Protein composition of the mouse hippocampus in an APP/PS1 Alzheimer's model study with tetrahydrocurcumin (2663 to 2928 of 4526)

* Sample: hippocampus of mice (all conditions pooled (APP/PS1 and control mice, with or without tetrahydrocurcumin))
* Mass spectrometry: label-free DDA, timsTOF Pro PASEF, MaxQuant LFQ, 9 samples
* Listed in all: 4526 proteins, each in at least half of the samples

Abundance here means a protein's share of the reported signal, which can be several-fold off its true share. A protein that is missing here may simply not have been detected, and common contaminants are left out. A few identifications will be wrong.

Rank	Symbol	Amount (ppm)	Detected in
2663	Mast1	44	9/9
2664	Abhd11	44	9/9
2665	Nt5m	43	9/9
2666	C4b	43	9/9
2667	Ttc3	43	9/9
2668	Acy1	43	9/9
2669	Dkk3	43	9/9
2670	Zer1	43	9/9
2671	Nme3	43	9/9
2672	Nek7	43	9/9
2673	Gpt2	43	9/9
2674	Thsd7a	43	9/9
2675	Pik3r2	43	9/9
2676	Nop56	43	9/9
2677	Mrps22	43	9/9
2678	Gtf2i	43	9/9
2679	Gopc	43	9/9
2680	Fsd1l	42	9/9
2681	Nudt5	42	9/9
2682	Emc7	42	9/9
2683	Tjp2	42	9/9
2684	Pak5	42	9/9
2685	Nrn1	42	9/9
2686	Top2b	42	9/9
2687	Limd2	42	7/9
2688	Ppp1ca	42	9/9
2689	Serpinh1	42	9/9
2690	Dcun1d2	42	9/9
2691	Eif1ax	42	9/9
2692	Ripor1	42	9/9
2693	Atg5	42	9/9
2694	Ubl4a	42	9/9
2695	Nup133	42	9/9
2696	Rbm8a	42	9/9
2697	Prdx4	42	9/9
2698	Cc2d1a	42	9/9
2699	RtcA	42	9/9
2700	Map2k7	42	9/9
2701	Wdr77	42	9/9
2702	Hdgfl3	42	9/9
2703	Ddhd1	42	9/9
2704	Atp5pf	42	9/9
2705	Rmc1	42	9/9
2706	Hectd3	42	9/9
2707	Cdc37	42	9/9
2708	Slc27a1	42	9/9
2709	Anapc2	42	6/9
2710	Sash1	42	9/9
2711	Ube4a	42	9/9
2712	Lactb2	42	9/9
2713	Spg7	42	9/9
2714	Itgb1	42	9/9
2715	Ufsp2	41	9/9
2716	Camk1	41	9/9
2717	Ostf1	41	9/9
2718	Mrpl1	41	9/9
2719	Poldip2	41	9/9
2720	Dtx3	41	9/9
2721	Fdxr	41	9/9
2722	Htra2	41	9/9
2723	Cyld	41	9/9
2724	Ecsit	41	9/9
2725	Dus3l	41	9/9
2726	Snap23	41	9/9
2727	Kcnab1	41	9/9
2728	Efl1	41	9/9
2729	Mtmr9	41	9/9
2730	Vamp7	41	9/9
2731	Mrps9	41	9/9
2732	Tusc2	41	9/9
2733	Pex5	41	9/9
2734	Bles03	41	9/9
2735	Nagk	41	9/9
2736	Ckm	41	9/9
2737	Hpx	41	9/9
2738	Rps17	41	9/9
2739	Kif5a	41	9/9
2740	Ppp2r5b	41	9/9
2741	Eml4	41	9/9
2742	Tcerg1	41	9/9
2743	Cit	40	9/9
2744	Gde1	40	9/9
2745	Rrbp1	40	9/9
2746	Cmbl	40	9/9
2747	Dnajb1	40	9/9
2748	Cspg4	40	9/9
2749	Vti1a	40	9/9
2750	Fxr1	40	9/9
2751	Prune2	40	9/9
2752	Ncstn	40	9/9
2753	Arhgef9	40	9/9
2754	Pnck	40	9/9
2755	Stat1	40	9/9
2756	Mrpl39	40	9/9
2757	Gnpda1	40	9/9
2758	Reps2	40	9/9
2759	Homer3	40	9/9
2760	Crocc	40	9/9
2761	Cyth2	40	9/9
2762	Nat14	40	9/9
2763	Unc5a	40	9/9
2764	Snx24	40	8/9
2765	Ahsg	40	9/9
2766	Atl2	40	9/9
2767	Gmppb	40	9/9
2768	Purg	39	9/9
2769	Arl1	39	9/9
2770	Ralgapa1	39	9/9
2771	Dhx36	39	9/9
2772	Mark1	39	9/9
2773	Ica1	39	9/9
2774	Slc25a42	39	9/9
2775	Vcam1	39	9/9
2776	Sdhc	39	9/9
2777	Ddx19a	39	9/9
2778	Slc12a9	39	9/9
2779	Thumpd1	39	9/9
2780	Btf3	39	9/9
2781	Dab2ip	39	9/9
2782	C1qb	39	9/9
2783	Gtpbp1	39	9/9
2784	Scn1b	39	9/9
2785	Rab2b	39	9/9
2786	Ildr2	39	9/9
2787	Adcy1	39	9/9
2788	Irgq	39	9/9
2789	Ehd4	39	9/9
2790	Zc3h15	39	9/9
2791	Golga2	39	9/9
2792	Adck1	39	9/9
2793	Slc6a9	39	9/9
2794	Tmem11	39	9/9
2795	Ccsap	39	9/9
2796	Eif3j1/Eif3j2	38	9/9
2797	Ppp2r2c	38	9/9
2798	Snx5	38	9/9
2799	Prrc1	38	9/9
2800	Lzic	38	9/9
2801	Rps5	38	9/9
2802	Clcn3	38	9/9
2803	Ilvbl	38	9/9
2804	Hsdl2	38	9/9
2805	Fbl	38	9/9
2806	Grsf1	38	9/9
2807	Fbxo7	38	9/9
2808	Uprt	38	9/9
2809	Dmac2l	38	9/9
2810	Glyr1	38	9/9
2811	Rb1cc1	38	9/9
2812	Dpp8	38	9/9
2813	Osbpl2	38	9/9
2814	Ptprg	38	9/9
2815	Psme3	38	9/9
2816	Gyg1	38	9/9
2817	Xpo5	38	9/9
2818	Kiaa1671	38	9/9
2819	Mrps30	38	9/9
2820	Fam91a1	38	9/9
2821	Slc12a6	38	9/9
2822	Cops7b	38	9/9
2823	Tcea1	38	9/9
2824	Gale	38	9/9
2825	Ttr	38	9/9
2826	Sh3kbp1	38	9/9
2827	Bcas2	38	9/9
2828	Sar1a	38	9/9
2829	Bag1	37	9/9
2830	Castor2	37	9/9
2831	Sephs1	37	9/9
2832	Uchl5	37	9/9
2833	Ssr4	37	9/9
2834	Hscb	37	9/9
2835	Tesc	37	9/9
2836	Ampd3	37	9/9
2837	Smyd5	37	9/9
2838	Cbarp	37	9/9
2839	Setd3	37	9/9
2840	Psph	37	9/9
2841	Bcam	37	9/9
2842	Nova1	37	9/9
2843	Luc7l	37	9/9
2844	Ache	37	9/9
2845	Ate1	37	9/9
2846	Map3k5	37	9/9
2847	Dag1	37	8/9
2848	Luzp1	37	9/9
2849	Coq8a	37	9/9
2850	Stt3b	37	9/9
2851	Diras1	37	9/9
2852	Amdhd2	37	9/9
2853	Lamtor5	37	9/9
2854	Cdh10	37	9/9
2855	Nsun2	37	9/9
2856	S100b	37	9/9
2857	Otud7b	37	9/9
2858	Lrrc8c	37	9/9
2859	Zw10	37	9/9
2860	Letmd1	37	9/9
2861	Slc30a9	36	9/9
2862	Jak1	36	9/9
2863	Abhd14b	36	9/9
2864	Fto	36	9/9
2865	Galk1	36	9/9
2866	Atat1	36	9/9
2867	Babam1	36	9/9
2868	Egfr	36	9/9
2869	Dgkq	36	9/9
2870	Mtr	36	9/9
2871	Pex14	36	9/9
2872	Cdk16	36	9/9
2873	Slc4a1	36	9/9
2874	Tex2	36	9/9
2875	Uap1	36	9/9
2876	Abhd17b	36	9/9
2877	Ufc1	36	9/9
2878	Cdkl5	36	9/9
2879	Rcc2	36	9/9
2880	Marchf5	36	9/9
2881	Znrd2	36	9/9
2882	Ca1	36	9/9
2883	Pdcd10	36	9/9
2884	Gatm	36	9/9
2885	Lyplal1	36	9/9
2886	Rbm25	35	9/9
2887	Map4k2	35	9/9
2888	Tm9sf3	35	9/9
2889	Scn2b	35	8/9
2890	Smpd1	35	9/9
2891	Taco1	35	9/9
2892	Ech1	35	9/9
2893	Myo1c	35	9/9
2894	Crppa	35	9/9
2895	Nrxn2	35	9/9
2896	Tmem132a	35	9/9
2897	Fam177a1	35	9/9
2898	Celf4	35	9/9
2899	Pomgnt2	35	9/9
2900	Tomm40l	35	9/9
2901	Ppp6c	35	9/9
2902	Rell2	35	9/9
2903	Abcb1a	35	9/9
2904	Nudt16l1	35	9/9
2905	Chmp4b	35	9/9
2906	Elfn1	35	9/9
2907	Hcn2	35	9/9
2908	Nid2	35	9/9
2909	Vwa1	35	9/9
2910	Spart	35	9/9
2911	Fbxo3	35	9/9
2912	Fntb	35	9/9
2913	Nsdhl	35	9/9
2914	Ube2z	35	9/9
2915	Vipas39	34	9/9
2916	Tagln2	34	9/9
2917	Ppp6r1	34	9/9
2918	Scfd2	34	9/9
2919	Lsm8	34	9/9
2920	Papss1	34	9/9
2921	Magi1	34	9/9
2922	Hspbp1	34	9/9
2923	Polr2a	34	9/9
2924	Psma4	34	9/9
2925	Pygl	34	9/9
2926	Eefsec	34	9/9
2927	Elmo1	34	9/9
2928	Ndufaf7	34	9/9